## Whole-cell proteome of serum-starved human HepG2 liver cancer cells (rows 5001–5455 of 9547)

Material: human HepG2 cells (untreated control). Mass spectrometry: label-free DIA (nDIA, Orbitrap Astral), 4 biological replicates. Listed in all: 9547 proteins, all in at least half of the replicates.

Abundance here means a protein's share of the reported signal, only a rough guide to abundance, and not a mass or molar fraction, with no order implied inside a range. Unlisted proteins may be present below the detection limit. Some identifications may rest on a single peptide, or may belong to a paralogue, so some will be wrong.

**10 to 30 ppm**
Gene,Accession
ABCB4,P21439
ABCB8,Q9NUT2
ABCC3,O15438
ACYP2,P14621
ADGRG6,Q86SQ4
ADNP2,Q6IQ32
AFMID,Q63HM1
AGA,P20933
AGAP1,Q9UPQ3
AGPAT1,Q99943
AGXT,P21549
AHCYL2,Q96HN2
AKT2,P31751
AKTIP,Q9H8T0
ALDH3B1,P43353
AMFR,Q9UKV5
AMT,P48728
ANKLE2,Q86XL3
AP4B1,Q9Y6B7
APOBEC3F,Q8IUX4
APPL2,Q8NEU8
ARFRP1,Q13795
ARHGEF11,O15085
ARHGEF12,Q9NZN5
ARHGEF18,A0A590UK10
ARID3B,Q8IVW6
ARIH1,Q9Y4X5
ARIH2,O95376
ARL5B,Q96KC2
ARSA,P15289
ARSL,P51690
ASAP1,Q9ULH1
ASF1B,Q9NVP2
ASMTL,O95671
ATRAID,Q6UW56
ATXN7L3B,Q96GX2
BAD,Q92934
BAG1,Q99933
BCAR1,P56945
BCL7C,Q8WUZ0
BLOC1S3,Q6QNY0
BLOC1S4,Q9NUP1
BOLA1,Q9Y3E2
BPGM,P07738
BRAP,Q7Z569
BRAT1,Q6PJG6
BRD2,P25440
BRD8,Q9H0E9
BSDC1,Q9NW68
BST2,Q10589
C14orf119,Q9NWQ9
C17orf75,Q9HAS0
C19orf25,Q9UFG5
C1GALT1C1,Q96EU7
C1orf226,A1L170
C2orf49,Q9BVC5
C9orf78,Q9NZ63
CA9,Q16790
CARD19,Q96LW7
CARMIL1,Q5VZK9
CCDC127,Q96BQ5
CCDC90B,Q9GZT6
CCL20,P78556
CCNB1,P14635
CCZ1B/CCZ1,P86790
CDC42BPA,Q5VT25
CDKN2A,P42771
CERS6,Q6ZMG9
CGREF1,Q99674
CHCHD7,Q9BUK0
CHKA,P35790
CHPF2,Q9P2E5
CHURC1,Q8WUH1
CIC,Q96RK0
CIP2A,Q8TCG1
CIT,O14578
CKAP2,Q8WWK9
CLCN2,P51788
CLCNKB,P51801
CLN5,O75503
CNOT6L,Q96LI5
COQ7,Q99807
COQ8B,Q96D53
CP,P00450
CPE,P16870
CRBN,Q96SW2
CRLF1,O75462
CROCC,Q5TZA2
DCP1B,Q8IZD4
DDC,P20711
DENND1A,Q8TEH3
DENND4A,Q7Z401
DENND4C,Q5VZ89
DHTKD1,Q96HY7
DHX35,Q9H5Z1
DHX40,Q8IX18
DKK1,O94907
DNAJC16,Q9Y2G8
DNAJC5,Q9H3Z4
DTNBP1,Q96EV8
DTX3L,Q8TDB6
DUS1L,Q6P1R4
DVL2,O14641
DVL3,Q92997
E2F5,Q15329
EAF1,Q96JC9
ECE1,P42892
EHMT1,Q9H9B1
EHMT2,Q96KQ7
EIF1AX,P47813
ELL,P55199
ELOVL5,Q9NYP7
EMILIN1,Q9Y6C2
EP300,Q09472
EPB41L4A,Q9HCS5
EPM2AIP1,Q7L775
EPS8,Q12929
ERCC1,P07992
ERCC6L,Q2NKX8
ERVK3-1,B3KNS4
EXD2,Q9NVH0
EXT2,Q93063
EXTL2,Q9UBQ6
F7,P08709
FAM133B,Q5BKY9
FAM234A,Q9H0X4
FAM83H,Q6ZRV2
FARP2,O94887
FBLN1,P23142
FBXO38,Q6PIJ6
FKBP7,Q9Y680
FLYWCH1,Q4VC44
FNBP1,Q96RU3
FUT8,Q9BYC5
GALT,P07902
GBP2,P32456
GIT2,Q14161
GNB1L,Q9BYB4
GNPAT,O15228
GNPDA2,Q8TDQ7
GPAT4,Q86UL3
GPC1,P35052
GTF2H1,P32780
GTF2H3,Q13889
HAAO,P46952
HAUS4,Q9H6D7
HAUS6,Q7Z4H7
HEATR5B,Q9P2D3
HEATR6,Q6AI08
HERC2,O95714
HMG20B,Q9P0W2
HOOK1,Q9UJC3
HPS6,Q86YV9
IFI30,P13284
IFI35,P80217
IFITM2,Q01629
IFRD2,Q12894
IGF1R,P08069
IGSF8,Q969P0
IKBKB,O14920
IL6ST,P40189
IMPA2,O14732
INO80C,Q6PI98
INTS12,Q96CB8
INTS14,Q96SY0
INTS15,Q96N11
INTS8,Q75QN2
IQSEC1,Q6DN90
ITPK1,Q13572
JAK1,P23458
KANK2,Q63ZY3
KATNA1,O75449
KATNB1,Q9BVA0
KCT2,Q8NC54
KDM1B,Q8NB78
KDM4B,O94953
KHNYN,O15037
KIAA1191,Q96A73
KIF16B,Q96L93
KIF20A,O95235
KLHDC4,Q8TBB5
KMT2A,Q03164
LDHAL6A,Q6ZMR3
LONP2,Q86WA8
LRIF1,Q5T3J3
LRRC8D,Q7L1W4
LRRC8E,Q6NSJ5
LYRM2,Q9NU23
MAD2L1BP,Q15013
MAEA,Q7L5Y9
MAGED1,Q9Y5V3
MALSU1,Q96EH3
MAP3K20,Q9NYL2
MAP4K3,Q8IVH8
MAP4K5,Q9Y4K4
MAPK4,P31152
MAPKAPK3,Q16644
MAT1A,Q00266
MED22,Q15528
MEST,Q5EB52
MET,P08581
METTL14,Q9HCE5
METTL21A,Q8WXB1
MFGE8,Q08431
MFSD1,Q9H3U5
MICU1,Q9BPX6
MICU2,Q8IYU8
MIER1,Q8N108
MIOS,Q9NXC5
MMP14,P50281
MOB2,Q70IA6
MORC3,Q14149
MPHOSPH6,Q99547
MPP1,Q00013
MPV17,P39210
MPV17L,Q2QL34
MPZL2,O60487
MRPL51,Q4U2R6
MT-ND3,P03897
MTG2,Q9H4K7
MTIF3,Q9H2K0
MTO1,Q9Y2Z2
MTR,Q99707
MTSS2,Q765P7
MXRA8,Q9BRK3
MYCLP1,P12525
MYO5C,Q9NQX4
MYO9B,Q13459
NAB2,Q15742
NAF1,Q96HR8
NAGPA,Q9UK23
NANP,Q8TBE9
NCAPG2,Q86XI2
NCK2,O43639
NDUFAF6,Q330K2
NDUFB7,P17568
NFAT5,O94916
NFIA,Q12857
NFIC,P08651
NGRN,Q9NPE2
NISCH,Q9Y2I1
NKTR,P30414
NKX2-2,O95096
NMRAL1,Q9HBL8
NOL8,Q76FK4
NOTCH2,Q04721
NR3C1,P04150
NSD2,O96028
NUDT1,P36639
NVL,O15381
OMA1,Q96E52
OTULIN,Q96BN8
OVCA2,Q8WZ82
OXCT1,P55809
PAH,P00439
PANK1,Q8TE04
PANK2,Q9BZ23
PANK3,Q9H999
PARG,Q86W56
PARP14,Q460N5
PARP2,Q9UGN5
PARS2,Q7L3T8
PCK1,P35558
PDCD2,Q16342
PDCL,Q13371
PDE2A,O00408
PDE4DIP,Q5VU43
PDRG1,Q9NUG6
PDZD8,Q8NEN9
PEX13,Q92968
PEX5,P50542
PGM2L1,Q6PCE3
PHRF1,Q9P1Y6
PHYHD1,Q5SRE7
PHYHIPL,Q96FC7
PIAS2,O75928
PIEZO1,Q92508
PIGBOS1,A0A0B4J2F0
PIGO,Q8TEQ8
PIK3R1,P27986
PIP5K1A,Q99755
PLCD3,Q8N3E9
PLSCR4,Q9NRQ2
PMF1,Q6P1K2
PMS2,P54278
POLB,P06746
POLE,Q07864
POLR2I,P36954
POMGNT1,Q8WZA1
PPP1R18,Q6NYC8
PPP1R21,Q6ZMI0
PPP1R9B,Q96SB3
PRCC,Q92733
PREPL,Q4J6C6
PRKD2,Q9BZL6
PRMT7,Q9NVM4
PRND,Q9UKY0
PRPF39,Q86UA1
PRPH,P41219
PRRC2B,Q5JSZ5
PRXL2B,Q8TBF2
PSME3IP1,Q9GZU8
PTP4A1,Q93096
PTRH1,Q86Y79
PXMP2,Q9NR77
RAB29,O14966
RAI1,Q7Z5J4
RALBP1,Q15311
RAMACL,A0A3B3IU46
RASGRP1,O95267
RBKS,Q9H477
RBMXL1,Q96E39
RBMY1B/RBMY1E/RBMY1D/…,A6NDE4
RCE1,Q9Y256
REEP4,Q9H6H4
REEP6,Q96HR9
RICTOR,Q6R327
RIGI,O95786
RILPL1,Q5EBL4
RMC1,Q96DM3
RNASEH1,O60930
RNF113A,O15541
RNF185,Q96GF1
RNF220,Q5VTB9
RNF25,Q96BH1
RNF31,Q96EP0
RNF5,Q99942
RPAP1,Q9BWH6
RPUSD3,Q6P087
RPUSD4,Q96CM3
RREB1,Q92766
RRP36,Q96EU6
RTL8A,Q9BWD3
SAA4,P35542
SAMD1,Q6SPF0
SASS6,Q6UVJ0
SAT2,Q96F10
SBF1,O95248
SCO2,O43819
SEC14L1,Q92503
SELENOT,P62341
SERINC1,Q9NRX5
SERPINA11,Q86U17
SHARPIN,Q9H0F6
SHKBP1,Q8TBC3
SIPA1L3,O60292
SKI,P12755
SLC11A2,P49281
SLC17A5,Q9NRA2
SLC25A35,Q3KQZ1
SLC25A40,Q8TBP6
SLC2A9,Q9NRM0
SLC35E1,Q96K37
SLC37A4,O43826
SLC38A1,Q9H2H9
SLC38A10,Q9HBR0
SLC43A1,O75387
SLC52A2,Q9HAB3
SMAD4,Q13485
SNX18,Q96RF0
SNX24,Q9Y343
SNX30,Q5VWJ9
SORBS1,Q9BX66
SP100,P23497
SPARC,P09486
SPEN,Q96T58
SPRY4,Q9C004
SRCAP,Q6ZRS2
SRFBP1,Q8NEF9
SRR,Q9GZT4
SSH3,Q8TE77
STAP2,Q9UGK3
STARD13,Q9Y3M8
STAT5B,P51692
STX10,O60499
SULT1A2,P50226
SURF2,Q15527
TACC2,O95359
TACC3,Q9Y6A5
TAF10,Q12962
TAF1A,Q15573
TAF4,O00268
TAF5,Q15542
TAF6,P49848
TAOK2,Q9UL54
TARBP1,Q13395
TASOR,Q9UK61
TBC1D20,Q96BZ9
TCF20,Q9UGU0
TDP2,O95551
TEX2,Q8IWB9
TEX261,Q6UWH6
TGFBR2,P37173
THAP11,Q96EK4
THEM4,Q5T1C6
THTPA,Q9BU02
TK1,P04183
TM4SF1,P30408
TMC6,Q7Z403
TMEM115,Q12893
TMEM131,Q92545
TMEM179B,Q7Z7N9
TMEM223,A0PJW6
TMEM230,Q96A57
TMUB2,Q71RG4
TNS1,Q9HBL0
TOM1L2,Q6ZVM7
TOR3A,Q9H497
TOX4,O94842
TP53,P04637
TRADD,Q15628
TRIM21,P19474
TRIM65,Q6PJ69
TRIO,O75962
TRIOBP,Q9H2D6
TRPC4AP,Q8TEL6
TSPAN14,Q8NG11
TSPAN9,O75954
TTC13,Q8NBP0
TTC19,Q6DKK2
TTC28,Q96AY4
TUBB8,Q3ZCM7
TUBGCP4,Q9UGJ1
TUT4,Q5TAX3
TUT7,Q5VYS8
TXNDC15,Q96J42
TXNIP,Q9H3M7
UACA,Q9BZF9
UBAC1,Q9BSL1
UBAP1,Q9NZ09
UBE2E1,P51965
UBE2J1,Q9Y385
UBE2T,Q9NPD8
UBR1,Q8IWV7
UGGT2,Q9NYU1
UGT2B4,P06133
USP28,Q96RU2
VPS37C,A5D8V6
VPS8,Q8N3P4
VTI1A,Q96AJ9
WASHC3,Q9Y3C0
WDR44,Q5JSH3
WIPI2,Q9Y4P8
YEATS2,Q9ULM3
YJU2,Q9BW85
ZCCHC9,Q8N567
ZFYVE16,Q7Z3T8
ZMYM4,Q5VZL5
ZNF185,O15231
ZNF217,O75362
ZNF280C,Q8ND82
ZNF318,Q5VUA4
ZNF384,Q8TF68
ZNF579,Q8NAF0
ZNHIT6,Q9NWK9